**Phosphosite changes in mouse E14TG2a embryonic stem cells one hour into epiblast-like cell induction (rows 1–150 of 301)**

Naive mouse E14TG2a embryonic stem cells were moved into epiblast-like cell induction conditions, which model exit from naive toward primed pluripotency. These conditions typically involve Activin A and FGF2 signalling. Phosphopeptides enriched from whole-cell lysates after one hour were compared with those from uninduced cells.

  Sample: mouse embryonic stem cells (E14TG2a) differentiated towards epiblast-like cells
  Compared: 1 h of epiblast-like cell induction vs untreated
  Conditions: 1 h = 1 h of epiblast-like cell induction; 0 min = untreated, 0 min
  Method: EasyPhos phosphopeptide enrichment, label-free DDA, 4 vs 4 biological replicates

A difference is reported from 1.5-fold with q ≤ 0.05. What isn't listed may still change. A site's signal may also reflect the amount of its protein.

Of 12432 phosphorylation sites compared, 228 were higher and 73 lower in “1 h” than in “0 min”.

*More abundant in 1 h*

| symbol | residue | accession | description | fold change | q |
| --- | --- | --- | --- | --- | --- |
| Rps6 | S236 | P62754 | Small ribosomal subunit protein eS6 | 48× | 0.02 |
| Rps6 | S240 | P62754 | Small ribosomal subunit protein eS6 | 48× | 0.02 |
| Gga2 | S418 | Q6P5E6 | ADP-ribosylation factor-binding protein GGA2 | 30× | 0.03 |
| Gga2 | S414 | Q6P5E6 | ADP-ribosylation factor-binding protein GGA2 | 27× | 0.02 |
| Rad23b | T159 | P54728 | UV excision repair protein RAD23 homolog B | 26× | 0.02 |
| Rad23b | T155 | P54728 | UV excision repair protein RAD23 homolog B | 21× | 0.003 |
| Arvcf | S914 | P98203 | Splicing regulator ARVCF | 21× | 0.02 |
| Plekhg3 | S1136 | Q4VAC9 | Pleckstrin homology domain-containing family G member 3 | 17× | 0.0004 |
| Plekhg3 | S1141 | Q4VAC9 | Pleckstrin homology domain-containing family G member 3 | 17× | 0.0004 |
| Pxn | S126 | Q8VI36 | Paxillin | 15× | 0.01 |
| Akap12 | S270 | Q9WTQ5 | A-kinase anchor protein 12 | 15× | 0.006 |
| Kif15 | T1144 | Q6P9L6 | Kinesin-like protein KIF15 | 14× | 0.01 |
| Dync1li1 | T513 | Q8R1Q8 | Cytoplasmic dynein 1 light intermediate chain 1 | 14× | 0.01 |
| Ybx1 | S100 | P62960 | Y-box-binding protein 1 | 14× | 0.04 |
| Dnajc6 | S591 | Q80TZ3 | Auxilin | 14× | 0.03 |
| Ctnnd2 | S529 | O35927 | Catenin delta-2 | 12× | 0.02 |
| Pom121 | S352 | Q8K3Z9 | Nuclear envelope pore membrane protein POM 121 | 12× | 0.003 |
| Ppfibp1 | S957 | Q8C8U0 | Liprin-beta-1 | 12× | 0.01 |
| Kmt2c | S2811 | Q8BRH4 | Histone-lysine N-methyltransferase | 11× | 0.01 |
| Zc3hav1 | T263 | D3Z5I1 | Zinc finger CCCH-type antiviral protein 1 | 11× | 0.02 |
| Cttnbp2nl | S559 | Q99LJ0 | CTTNBP2 N-terminal-like protein | 11× | 0.01 |
| Pxn | S130 | Q8VI36 | Paxillin | 11× | 0.03 |
| Nup153 | S339 | E9Q3G8 | Nuclear pore complex protein Nup153 | 11× | 0.0007 |
| Caap1 | T69 | Q8VDY9 | Caspase activity and apoptosis inhibitor 1 | 10× | 0.004 |
| Lmnb1 | S17 | P14733 | Lamin-B1 | 10× | 0.02 |
| Nfkb1 | S944 | P25799 | Nuclear factor NF-kappa-B p105 subunit | 10× | 0.03 |
| Rad18 | S99 and/or S103 | Q9QXK2 | E3 ubiquitin-protein ligase RAD18 | 10× | 0.008 |
| Nab2 | S171 | Q61127 | NGFI-A-binding protein 2 | 10× | 0.01 |
| Akap12 | S890 | Q9WTQ5 | A-kinase anchor protein 12 | 9.9× | 0.04 |
| Rtn4 | S223 | Q99P72 | Reticulon-4 | 9.9× | 0.01 |
| Plekhg3 | S1155 and/or S1158 | Q4VAC9 | Pleckstrin homology domain-containing family G member 3 | 9.6× | 0.02 |
| Ranbp2 | T2342 | Q9ERU9 | E3 SUMO-protein ligase RanBP2 | 9.5× | 0.003 |
| Eya3 | S194 | P97480 | Eyes absent homolog | 9.1× | 0.03 |
| Chaf1a | S293 | Q9QWF0 | Chromatin assembly factor 1 subunit A | 9× | 0.03 |
| Dnajc6 | S595 | Q80TZ3 | Auxilin | 9× | 0.004 |
| Mast2 | S192 | E9Q1Q1 | Microtubule-associated serine/threonine-protein kinase 2 | 9× | 0.04 |
| Epha2 | S893 | Q03145 | Ephrin type-A receptor 2 | 8.8× | 0.02 |
| L3mbtl3 | T609 | Q8BLB7 | Lethal(3)malignant brain tumor-like protein 3 | 8.7× | 0.01 |
| L3mbtl3 | S605 | Q8BLB7 | Lethal(3)malignant brain tumor-like protein 3 | 8.7× | 0.01 |
| Akap12 | S273 | Q9WTQ5 | A-kinase anchor protein 12 | 8.6× | 0.009 |
| Map1b | S1781 | P14873 | Microtubule-associated protein 1B | 8.5× | 0.02 |
| Pikfyve | S20 | Q9Z1T6 | 1-phosphatidylinositol 3-phosphate 5-kinase | 8.3× | 0.02 |
| Acaca | S23 | Q5SWU9 | Acetyl-CoA carboxylase 1 | 8.2× | 0.01 |
| Arhgef18 | S1385 | Q6P9R4 | Rho guanine nucleotide exchange factor 18 | 8.1× | 0.03 |
| Clasp2 | S461 | Q8BRT1 | CLIP-associating protein 2 | 8× | 0.006 |
| Arhgef18 | S1384 | Q6P9R4 | Rho guanine nucleotide exchange factor 18 | 7.9× | 0.04 |
| Foxk1 | T422 | P42128 | Forkhead box protein K1 | 7.8× | 0.005 |
| Map1b | T1784 | P14873 | Microtubule-associated protein 1B | 7.8× | 0.004 |
| Polr1f | S318 | Q78WZ7 | DNA-directed RNA polymerase I subunit RPA43 | 7.8× | 0.02 |
| Map4k1 | S405 | P70218 | Mitogen-activated protein kinase kinase kinase kinase 1 | 7.6× | 0.01 |
| Nop56 | S554 | Q9D6Z1 | Nucleolar protein 56 | 7.6× | 0.02 |
| Irf2bpl | S69 | Q8K3X4 | Probable E3 ubiquitin-protein ligase IRF2BPL | 7.2× | 0.01 |
| Ccdc6 | S237 | D3YZP9 | Coiled-coil domain-containing protein 6 | 7.2× | 0.01 |
| Mis18bp1 | S887 | Q80WQ8 | Mis18-binding protein 1 | 7.1× | 0.02 |
| Ccdc6 | S233 | D3YZP9 | Coiled-coil domain-containing protein 6 | 7× | 0.02 |
| Arhgef7 | S673 | Q9ES28 | Rho guanine nucleotide exchange factor 7 | 6.9× | 0.02 |
| Top2b | S1563 | Q64511 | DNA topoisomerase 2-beta | 6.9× | 0.008 |
| Arhgef18 | T1389 | Q6P9R4 | Rho guanine nucleotide exchange factor 18 | 6.9× | 0.02 |
| Tmem245 | S323 | B1AZA5 | Transmembrane protein 245 | 6.9× | 0.01 |
| Hnrnpf | S104 | Q9Z2X1 | Heterogeneous nuclear ribonucleoprotein F | 6.8× | 0.02 |
| Dmtn | S22 | Q9WV69 | Dematin | 6.8× | 0.02 |
| Lmtk2 | S611 | Q3TYD6 | Serine/threonine-protein kinase LMTK2 | 6.8× | 0.004 |
| Ankle2 | S820 | Q6P1H6 | Ankyrin repeat and LEM domain-containing protein 2 | 6.8× | 0.009 |
| Lmtk2 | S615 | Q3TYD6 | Serine/threonine-protein kinase LMTK2 | 6.7× | 0.006 |
| Rragc | S2 | Q99K70 | Ras-related GTP-binding protein C | 6.6× | 0.02 |
| Mapk3 | T203 and/or Y205 | Q63844 | Mitogen-activated protein kinase 3 | 6.6× | 0.04 |
| Srgap2 | S994 | Q91Z67 | SLIT-ROBO Rho GTPase-activating protein 2 | 6.6× | 0.006 |
| Marcks | S113 | P26645 | Myristoylated alanine-rich C-kinase substrate | 6.6× | 0.02 |
| Cttnbp2nl | S562 | Q99LJ0 | CTTNBP2 N-terminal-like protein | 6.5× | 0.03 |
| Sae1 | S189 | Q9R1T2 | SUMO-activating enzyme subunit 1 | 6.4× | 0.02 |
| Nup153 | S335 | E9Q3G8 | Nuclear pore complex protein Nup153 | 6.4× | 0.003 |
| Rad23b | S160 | P54728 | UV excision repair protein RAD23 homolog B | 6.4× | 0.006 |
| Cttnbp2nl | S556 | Q99LJ0 | CTTNBP2 N-terminal-like protein | 6.4× | 0.05 |
| Ppp1r12a | S507 | Q9DBR7 | Protein phosphatase 1 regulatory subunit 12A | 6.4× | 0.03 |
| Bod1l | S637 | E9Q6J5 | Biorientation of chromosomes in cell division protein 1-like 1 | 6.3× | 0.03 |
| Lmtk2 | S747 and/or S750 | Q3TYD6 | Serine/threonine-protein kinase LMTK2 | 6.3× | 0.03 |
| Gemin5 | S1410 | Q8BX17 | Gem-associated protein 5 | 6.2× | 0.007 |

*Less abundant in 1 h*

| symbol | site | protein id | description | fold change | q |
| --- | --- | --- | --- | --- | --- |
| Bclaf1 | S263 | Q8K019 | Bcl-2-associated transcription factor 1 | 110× | 0.01 |
| Atrx | S1512 | Q61687 | Transcriptional regulator ATRX | 29× | 0.01 |
| Map4k4 | S561 | P97820 | Mitogen-activated protein kinase kinase kinase kinase 4 | 17× | 0.04 |
| Bcas3 | S503 | Q8CCN5 | BCAS3 microtubule associated cell migration factor | 17× | 0.008 |
| Dcaf8 | S124 | Q8N7N5 | DDB1- and CUL4-associated factor 8 | 13× | 0.02 |
| Ensa | S109 | P60840 | Alpha-endosulfine | 13× | 0.03 |
| F2rl1 | S377 | P55086 | Proteinase-activated receptor 2 | 12× | 0.03 |
| Snx16 | S29 | Q8C080 | Sorting nexin-16 | 11× | 0.03 |
| Ibtk | S1022 | Q6ZPR6 | Inhibitor of Bruton tyrosine kinase | 11× | 0.02 |
| Ibtk | S1019 | Q6ZPR6 | Inhibitor of Bruton tyrosine kinase | 11× | 0.02 |
| Ubr4 | S1759 | A2AN08 | E3 ubiquitin-protein ligase UBR4 | 11× | 0.05 |
| Ctnnd1 | S11 | P30999 | Catenin delta-1 | 10× | 0.02 |
| Map1a | S2230 | Q9QYR6 | Microtubule-associated protein 1A | 9.7× | 0.03 |
| Map1a | S2226 | Q9QYR6 | Microtubule-associated protein 1A | 9.7× | 0.03 |
| Edc4 | S683 | Q3UJB9 | Enhancer of mRNA-decapping protein 4 | 9.4× | 0.02 |
| Kansl3 | S632 | A2RSY1 | KAT8 regulatory NSL complex subunit 3 | 8.6× | 0.03 |
| Lpar1 | S358 | P61793 | Lysophosphatidic acid receptor 1 | 8.1× | 0.03 |
| Lima1 | S735 | Q9ERG0 | LIM domain and actin-binding protein 1 | 7.9× | 0.04 |
| Edc4 | S6 | Q3UJB9 | Enhancer of mRNA-decapping protein 4 | 7.8× | 0.05 |
| Adam17 | S794 | Q9Z0F8 | Disintegrin and metalloproteinase domain-containing protein 17 | 7.5× | 0.01 |
| Itpr3 | S934 | P70227 | Inositol 1,4,5-trisphosphate-gated calcium channel ITPR3 | 7.4× | 0.02 |
| Deptor | S244 | Q570Y9 | DEP domain-containing mTOR-interacting protein | 7.3× | 0.03 |
| Fip1l1 | T495 | D3Z4V2 | Pre-mRNA 3'-end-processing factor FIP1 | 7.2× | 0.03 |
| Srrm2 | S821 | Q8BTI8 | Serine/arginine repetitive matrix protein 2 | 6.9× | 0.02 |
| Nelfe | S115 | P19426 | Negative elongation factor E | 6.8× | 0.04 |
| Nisch | S543 | Q80TM9 | Nischarin | 6.7× | 0.02 |
| Sh3pxd2a | S1034 | O89032 | SH3 and PX domain-containing protein 2A | 6.4× | 0.02 |
| Ccdc88c | S1856 | Q6VGS5 | Protein Daple | 6.3× | 0.03 |
| Mdn1 | S4883 | A2ANY6 | Midasin | 6.2× | 0.02 |
| Psmd11 | S14 | Q8BG32 | 26S proteasome non-ATPase regulatory subunit 11 | 5.6× | 0.04 |
| Apc | S1855 | Q61315 | Adenomatous polyposis coli protein | 5.5× | 0.03 |
| Shroom2 | S330 | A2ALU4 | Protein Shroom2 | 5.5× | 0.03 |
| Mdn1 | T4888 | A2ANY6 | Midasin | 5.4× | 0.02 |
| Mybl2 | S396 | P48972 | Myb-related protein B | 5.1× | 0.04 |
| Mettl3 | S50 | Q8C3P7 | N(6)-adenosine-methyltransferase catalytic subunit METTL3 | 4.9× | 0.02 |
| Ccdc88c | S1575 | Q6VGS5 | Protein Daple | 4.8× | 0.05 |
| Kansl3 | S633 | A2RSY1 | KAT8 regulatory NSL complex subunit 3 | 4.8× | 0.04 |
| Kazn | S356 | Q69ZS8 | Kazrin | 4.7× | 0.02 |
| Ncoa3 | S847 | O09000 | Nuclear receptor coactivator 3 | 4.7× | 0.04 |
| Efr3a | S360 | Q8BG67 | Protein EFR3 homolog A | 4.7× | 0.04 |
| Fam117a | S412 | Q7TNF9 | Protein FAM117A | 4.6× | 0.02 |
| Ncoa3 | S850 | O09000 | Nuclear receptor coactivator 3 | 4.6× | 0.05 |
| Mideas | T707 | E9Q2I4 | Mitotic deacetylase associated SANT domain protein | 4.4× | 0.05 |
| Yap1 | S46 | P46938 | Transcriptional coactivator YAP1 | 4.4× | 0.02 |
| Xrn2 | S485 | Q9DBR1 | 5'-3' exoribonuclease 2 | 4.3× | 0.04 |
| Eif4g2 | T507 | Q62448 | Eukaryotic translation initiation factor 4 gamma 2 | 4.2× | 0.02 |
| Atxn2l | S560 | Q7TQH0 | Ataxin-2-like protein | 4.2× | 0.03 |
| Atxn3 | S273 | Q9CVD2 | Ataxin-3 | 4.2× | 0.02 |
| Edc4 | S712 | Q3UJB9 | Enhancer of mRNA-decapping protein 4 | 4.2× | 0.04 |
| Llgl1 | S989 | Q80Y17 | Lethal(2) giant larvae protein homolog 1 | 4.2× | 0.03 |
| Nhsl3 | S838 | A2A7S8 | NHS-like protein 3 | 4.1× | 0.03 |
| Atxn2l | S561 | Q7TQH0 | Ataxin-2-like protein | 4.1× | 0.01 |
| Cyld | S414 and/or S418 | Q80TQ2 | Ubiquitin carboxyl-terminal hydrolase CYLD | 4× | 0.04 |
| Nfx1 | S130 | B1AY10 | Transcriptional repressor NF-X1 | 4× | 0.03 |
| Nhsl3 | S842 | A2A7S8 | NHS-like protein 3 | 3.9× | 0.04 |
| Morc1 | S609 | Q9WVL5 | MORC family CW-type zinc finger protein 1 | 3.8× | 0.05 |
| Itsn1 | S971 | Q9Z0R4 | Intersectin-1 | 3.8× | 0.03 |
| Myo9b | S1327 | Q9QY06 | Unconventional myosin-IXb | 3.8× | 0.04 |
| Ostf1 | S214 | Q62422 | Osteoclast-stimulating factor 1 | 3.7× | 0.01 |
| Edc4 | T489 | Q3UJB9 | Enhancer of mRNA-decapping protein 4 | 3.6× | 0.04 |
| Myo9b | S1335 | Q9QY06 | Unconventional myosin-IXb | 3.5× | 0.03 |
| Gjb3 | S263 | P28231 | Gap junction beta-3 protein | 3.4× | 0.03 |
| Tns3 | S437 | Q5SSZ5 | Tensin-3 | 3.4× | 0.05 |
| Mphosph8 | S28 | Q3TYA6 | M-phase phosphoprotein 8 | 3.4× | 0.04 |
| Ints1 | S104 | Q6P4S8 | Integrator complex subunit 1 | 3.3× | 0.02 |
| Ube2o | S833 | Q6ZPJ3 | (E3-independent) E2 ubiquitin-conjugating enzyme UBE2O | 3× | 0.02 |
| Pphln1 | S147 | Q8K2H1 | Periphilin-1 | 3× | 0.04 |
| Rrp12 | S91 | Q6P5B0 | RRP12-like protein | 2.9× | 0.04 |
| Rrp12 | T94 | Q6P5B0 | RRP12-like protein | 2.9× | 0.04 |
| Slc4a10 | S280 | Q5DTL9 | Sodium-driven chloride bicarbonate exchanger | 2.8× | 0.04 |
| Zc2hc1a | T243 | Q8BJH1 | Zinc finger C2HC domain-containing protein 1A | 2.7× | 0.04 |
| Melk | S399 | Q61846 | Maternal embryonic leucine zipper kinase | 2.6× | 0.03 |
| Frmd4b | S676 | Q920B0 | FERM domain-containing protein 4B | 2.2× | 0.05 |

Ribosomal protein S6 sites S236 and S240 rise most, together with sites on GGA2, RAD23B, paxillin and AKAP12, consistent with rapid kinase signalling. Lower sites include BCLAF1 S263, ATRX S1512 and MAP4K4 S561.